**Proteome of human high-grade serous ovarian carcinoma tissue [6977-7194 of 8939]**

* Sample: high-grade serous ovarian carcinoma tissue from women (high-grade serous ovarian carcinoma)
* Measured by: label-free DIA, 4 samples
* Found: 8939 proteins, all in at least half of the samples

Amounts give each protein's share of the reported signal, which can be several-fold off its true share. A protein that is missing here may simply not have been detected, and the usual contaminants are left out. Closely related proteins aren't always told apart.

gene,description,abundance (ppm),seen_in
EPM2A,Laforin,5.5,4/4
BRMS1L,Breast cancer metastasis-suppressor 1-like protein,5.5,4/4
C2CD2L,Phospholipid transfer protein C2CD2L,5.5,4/4
EDEM2,ER degradation-enhancing alpha-mannosidase-like protein 2,5.5,4/4
POLR3GL,DNA-directed RNA polymerase III subunit RPC7-like,5.5,4/4
CPS1,"Carbamoyl-phosphate synthase [ammonia], mitochondrial",5.5,4/4
TMEM59,Transmembrane protein 59,5.5,4/4
CCDC85C,Coiled-coil domain-containing protein 85C,5.5,4/4
PHF14,PHD finger protein 14,5.5,4/4
TYK2,Non-receptor tyrosine-protein kinase TYK2,5.5,4/4
FYN,Tyrosine-protein kinase Fyn,5.5,4/4
PADI2,Protein-arginine deiminase type-2,5.5,4/4
EXTL2,Exostosin-like 2,5.5,4/4
IGHV3-64,Immunoglobulin heavy variable 3-64,5.5,4/4
EIF4EBP3,Eukaryotic translation initiation factor 4E-binding protein 3,5.5,4/4
HSD3B7,3 beta-hydroxysteroid dehydrogenase type 7,5.5,3/4
PRC1,Protein regulator of cytokinesis 1,5.5,3/4
YOD1,Ubiquitin thioesterase OTU1,5.5,4/4
EHD3,EH domain-containing protein 3,5.5,4/4
NTAN1,Protein N-terminal asparagine amidohydrolase,5.5,4/4
CDK8,Cyclin-dependent kinase 8,5.5,4/4
HFE,Hereditary hemochromatosis protein,5.5,4/4
TRMT61B,"tRNA (adenine(58)-N(1))-methyltransferase, mitochondrial",5.5,4/4
YEATS2,YEATS domain-containing protein 2,5.5,4/4
LYRM1,LYR motif-containing protein 1,5.5,4/4
PRAME,Melanoma antigen preferentially expressed in tumors,5.5,3/4
CRYBG1,Beta/gamma crystallin domain-containing protein 1,5.5,4/4
FAM118B,Protein FAM118B,5.5,4/4
PALM3,Paralemmin-3,5.5,4/4
C7orf25,UPF0415 protein C7orf25,5.5,3/4
BRD7,Bromodomain-containing protein 7,5.5,4/4
KHDC4,KH homology domain-containing protein 4,5.5,4/4
POLR3K,DNA-directed RNA polymerase III subunit RPC10,5.5,4/4
KLHDC4,Kelch domain-containing protein 4,5.5,2/4
ZFP62,Zinc finger protein 62 homolog,5.5,4/4
FOXO1,Forkhead box protein O1,5.5,4/4
MSL1,Male-specific lethal 1 homolog,5.5,4/4
GAB1,GRB2-associated-binding protein 1,5.5,4/4
SIRT1,NAD-dependent protein deacetylase sirtuin-1,5.5,4/4
SUFU,Suppressor of fused homolog,5.5,4/4
ANKRD54,Ankyrin repeat domain-containing protein 54,5.5,4/4
WDSUB1,"WD repeat, SAM and U-box domain-containing protein 1",5.4,4/4
CGNL1,Cingulin-like protein 1,5.4,4/4
CYRIA,CYFIP-related Rac1 interactor A,5.4,4/4
ABI3BP,Target of Nesh-SH3,5.4,3/4
CDK2AP1,Cyclin-dependent kinase 2-associated protein 1,5.4,4/4
CTNNAL1,Alpha-catulin,5.4,4/4
TRNAU1AP,tRNA selenocysteine 1-associated protein 1,5.4,4/4
SEC14L4,SEC14-like protein 4,5.4,4/4
IGHV3-43,Immunoglobulin heavy variable 3-43,5.4,4/4
DTD2,D-aminoacyl-tRNA deacylase 2,5.4,4/4
TPCN1,Two pore channel protein 1,5.4,4/4
DHX34,Probable ATP-dependent RNA helicase DHX34,5.4,4/4
EYA3,Protein phosphatase EYA3,5.4,4/4
SUZ12,Polycomb protein SUZ12,5.4,4/4
C5orf22,UPF0489 protein C5orf22,5.4,4/4
GRK6,G protein-coupled receptor kinase 6,5.4,4/4
RAB20,Ras-related protein Rab-20,5.4,4/4
MTERF3,"Transcription termination factor 3, mitochondrial",5.4,4/4
TMEM168,Transmembrane protein 168,5.4,4/4
SASS6,Spindle assembly abnormal protein 6 homolog,5.4,4/4
TTI1,TELO2-interacting protein 1 homolog,5.4,4/4
ZNF280C,Zinc finger protein 280C,5.4,4/4
CCNB2,G2/mitotic-specific cyclin-B2,5.4,4/4
HIRA,Protein HIRA,5.4,4/4
ATG2A,Autophagy-related protein 2 homolog A,5.4,4/4
SH2D1A,SH2 domain-containing protein 1A,5.4,3/4
ICAM2,Intercellular adhesion molecule 2,5.4,4/4
LAMP3,Lysosome-associated membrane glycoprotein 3,5.4,3/4
DUS1L,tRNA-dihydrouridine(16/17) synthase [NAD(P)(+)]-like,5.4,4/4
USP40,Ubiquitin carboxyl-terminal hydrolase 40,5.3,4/4
PDIA2,Protein disulfide-isomerase A2,5.3,4/4
ERBB3,Receptor tyrosine-protein kinase erbB-3,5.3,4/4
DNMT3A,DNA (cytosine-5)-methyltransferase 3A,5.3,4/4
MEDAG,Mesenteric estrogen-dependent adipogenesis protein,5.3,3/4
COX7A1,"Cytochrome c oxidase subunit 7A1, mitochondrial",5.3,3/4
SUSD5,Sushi domain-containing protein 5,5.3,3/4
VPS9D1,VPS9 domain-containing protein 1,5.3,3/4
RPF1,Ribosome production factor 1,5.3,4/4
NDE1,Nuclear distribution protein nudE homolog 1,5.3,4/4
PTCD1,"Pentatricopeptide repeat-containing protein 1, mitochondrial",5.3,4/4
CEBPD,CCAAT/enhancer-binding protein delta,5.3,4/4
NCAPD3,Condensin-2 complex subunit D3,5.3,4/4
ARNT,Aryl hydrocarbon receptor nuclear translocator,5.3,4/4
FER,Tyrosine-protein kinase Fer,5.3,4/4
OMD,Osteomodulin,5.3,4/4
RMND5A,E3 ubiquitin-protein transferase RMND5A,5.3,4/4
ZHX1,Zinc fingers and homeoboxes protein 1,5.3,4/4
DAAM1,Disheveled-associated activator of morphogenesis 1,5.3,4/4
PPDPF,Pancreatic progenitor cell differentiation and proliferation factor,5.3,3/4
LCAT,Phosphatidylcholine-sterol acyltransferase,5.3,4/4
SRXN1,Sulfiredoxin-1,5.3,4/4
GP9,Platelet glycoprotein IX,5.3,4/4
ICOSLG,ICOS ligand,5.3,4/4
ITPRIP,"Inositol 1,4,5-trisphosphate receptor-interacting protein",5.3,4/4
FCHSD2,F-BAR and double SH3 domains protein 2,5.3,4/4
AHDC1,Transcription factor Gibbin,5.3,4/4
TDRKH,Tudor and KH domain-containing protein,5.3,4/4
PLAAT3,Phospholipase A and acyltransferase 3,5.3,4/4
PIK3IP1,Phosphoinositide-3-kinase-interacting protein 1,5.3,4/4
POP5,Ribonuclease P/MRP protein subunit POP5,5.3,4/4
SNAP47,Synaptosomal-associated protein 47,5.3,4/4
ZSWIM8,Zinc finger SWIM domain-containing protein 8,5.3,4/4
MAPKAP1,Target of rapamycin complex 2 subunit MAPKAP1,5.2,4/4
IL17RA,Interleukin-17 receptor A,5.2,4/4
FBXW9,F-box/WD repeat-containing protein 9,5.2,4/4
KMT2B,Histone-lysine N-methyltransferase 2B,5.2,4/4
CENPC,Centromere protein C,5.2,4/4
RIOK1,Serine/threonine-protein kinase RIO1,5.2,4/4
PLEKHA4,Pleckstrin homology domain-containing family A member 4,5.2,4/4
ZYG11B,Protein zyg-11 homolog B,5.2,4/4
SFRP1,Secreted frizzled-related protein 1,5.2,3/4
TTC7B,Tetratricopeptide repeat protein 7B,5.2,4/4
FBXO38,F-box only protein 38,5.2,4/4
ADAMTS1,A disintegrin and metalloproteinase with thrombospondin motifs 1,5.2,4/4
POLA1,DNA polymerase alpha catalytic subunit,5.2,4/4
MAPK7,Mitogen-activated protein kinase 7,5.2,4/4
LEPROTL1,Leptin receptor overlapping transcript-like 1,5.2,4/4
CDAN1,Codanin-1,5.2,4/4
WWOX,WW domain-containing oxidoreductase,5.2,4/4
EEF1AKMT2,EEF1A lysine methyltransferase 2,5.2,3/4
CASP10,Caspase-10,5.2,4/4
MTFMT,"Methionyl-tRNA formyltransferase, mitochondrial",5.2,4/4
ANKRD22,Ankyrin repeat domain-containing protein 22,5.2,3/4
RECQL5,ATP-dependent DNA helicase Q5,5.2,4/4
PPP1R37,Protein phosphatase 1 regulatory subunit 37,5.2,4/4
SMYD2,N-lysine methyltransferase SMYD2,5.2,4/4
SMC5,Structural maintenance of chromosomes protein 5,5.2,4/4
FLVCR1,Choline/ethanolamine transporter FLVCR1,5.2,4/4
TAF4,Transcription initiation factor TFIID subunit 4,5.2,4/4
TIFA,TRAF-interacting protein with FHA domain-containing protein A,5.2,3/4
LZTS1,Leucine zipper putative tumor suppressor 1,5.2,3/4
CIT,Citron Rho-interacting kinase,5.2,4/4
MTRR,Methionine synthase reductase,5.2,3/4
DCP2,m7GpppN-mRNA hydrolase,5.2,4/4
ABCD4,Lysosomal cobalamin transporter ABCD4,5.2,3/4
HSPBAP1,HSPB1-associated protein 1,5.2,4/4
FGFR1OP2,FGFR1 oncogene partner 2,5.2,4/4
ZNF281,Zinc finger protein 281,5.2,3/4
ZC3H8,Zinc finger CCCH domain-containing protein 8,5.2,4/4
PLA2G12A,Group XIIA secretory phospholipase A2,5.2,4/4
USP22,Ubiquitin carboxyl-terminal hydrolase 22,5.2,4/4
HSPB8,Heat shock protein beta-8,5.2,2/4
DOK3,Docking protein 3,5.2,4/4
TGFB1,Transforming growth factor beta-1 proprotein,5.2,4/4
ZNF143,Zinc finger protein 143,5.2,3/4
HKDC1,Hexokinase HKDC1,5.2,3/4
DHX58,ATP-dependent RNA helicase DHX58,5.2,3/4
GPRC5A,Retinoic acid-induced protein 3,5.2,4/4
COA1,Cytochrome c oxidase assembly factor 1 homolog,5.2,4/4
URGCP,Up-regulator of cell proliferation,5.2,4/4
RTN2,Reticulon-2,5.2,3/4
EPC1,Enhancer of polycomb homolog 1,5.2,3/4
TTC33,Tetratricopeptide repeat protein 33,5.1,4/4
ERO1B,ERO1-like protein beta,5.1,4/4
UBTD1,Ubiquitin domain-containing protein 1,5.1,3/4
NSL1,Kinetochore-associated protein NSL1 homolog,5.1,4/4
OAF,Out at first protein homolog,5.1,3/4
RACGAP1,Rac GTPase-activating protein 1,5.1,4/4
PPP2R2D,Serine/threonine-protein phosphatase 2A 55 kDa regulatory subunit B delta isoform,5.1,4/4
CLCN3,H(+)/Cl(-) exchange transporter 3,5.1,3/4
CDCA3,Cell division cycle-associated protein 3,5.1,4/4
TTF2,Transcription termination factor 2,5.1,4/4
EVI2B,Protein EVI2B,5.1,4/4
SLC25A17,Peroxisomal membrane protein PMP34,5.1,4/4
BTN3A2,Butyrophilin subfamily 3 member A2,5.1,3/4
SLC9A6,Sodium/hydrogen exchanger 6,5.1,4/4
AMY1B/AMY1C/AMY1A,Alpha-amylase 1B,5.1,4/4
ZBTB1,Zinc finger and BTB domain-containing protein 1,5.1,3/4
NFATC2,"Nuclear factor of activated T-cells, cytoplasmic 2",5.1,4/4
KMT2A,Histone-lysine N-methyltransferase 2A,5.1,4/4
PDE5A,"cGMP-specific 3',5'-cyclic phosphodiesterase",5.1,4/4
SERGEF,Secretion-regulating guanine nucleotide exchange factor,5.1,4/4
LILRB4,Leukocyte immunoglobulin-like receptor subfamily B member 4,5.1,4/4
NUP42,Nucleoporin NUP42,5.1,4/4
CTIF,CBP80/20-dependent translation initiation factor,5.1,4/4
TUT7,Terminal uridylyltransferase 7,5.1,4/4
SPRY1,Protein sprouty homolog 1,5.1,3/4
FAM169A,Soluble lamin-associated protein of 75 kDa,5.1,4/4
DRAM2,DNA damage-regulated autophagy modulator protein 2,5,4/4
STXBP5,Syntaxin-binding protein 5,5,4/4
ISY1,Pre-mRNA-splicing factor ISY1 homolog,5,4/4
ADCK5,Uncharacterized aarF domain-containing protein kinase 5,5,4/4
LDAF1,Lipid droplet assembly factor 1,5,3/4
TRIT1,tRNA dimethylallyltransferase,5,3/4
WDR24,GATOR2 complex protein WDR24,5,4/4
CD38,ADP-ribosyl cyclase/cyclic ADP-ribose hydrolase 1,5,3/4
WDR46,WD repeat-containing protein 46,5,4/4
CAMK1D,Calcium/calmodulin-dependent protein kinase type 1D,5,4/4
KCNMA1,Calcium-activated potassium channel subunit alpha-1,5,4/4
TNFAIP8L2,Tumor necrosis factor alpha-induced protein 8-like protein 2,5,4/4
ATXN1L,Ataxin-1-like,5,4/4
BCL2L2,Bcl-2-like protein 2,5,4/4
GPN2,GPN-loop GTPase 2,5,4/4
SMG5,Nonsense-mediated mRNA decay factor SMG5,5,4/4
SLU7,Pre-mRNA-splicing factor SLU7,5,4/4
GPLD1,Phosphatidylinositol-glycan-specific phospholipase D,5,4/4
ARL6,ADP-ribosylation factor-like protein 6,5,4/4
TTI2,TELO2-interacting protein 2,5,4/4
TADA1,Transcriptional adapter 1,5,4/4
CBX2,Chromobox protein homolog 2,5,3/4
BRMS1,Breast cancer metastasis-suppressor 1,5,4/4
ARL13B,ADP-ribosylation factor-like protein 13B,5,4/4
LIMK1,LIM domain kinase 1,5,4/4
MBD1,Methyl-CpG-binding domain protein 1,5,4/4
DTWD2,tRNA-uridine aminocarboxypropyltransferase 2,5,4/4
IFT57,Intraflagellar transport protein 57 homolog,5,4/4
HGFAC,Hepatocyte growth factor activator serine protease,5,3/4
DNAAF2,Protein kintoun,5,4/4
STEAP2,Metalloreductase STEAP2,5,4/4
PLD1,Phospholipase D1,5,3/4
MYO10,Unconventional myosin-X,5,3/4
DLG5,Disks large homolog 5,5,4/4
TMEM237,Transmembrane protein 237,5,4/4
SLC38A1,Sodium-coupled neutral amino acid symporter 1,5,4/4
UTP6,U3 small nucleolar RNA-associated protein 6 homolog,5,4/4
TDRD3,Tudor domain-containing protein 3,5,4/4
MED11,Mediator of RNA polymerase II transcription subunit 11,5,4/4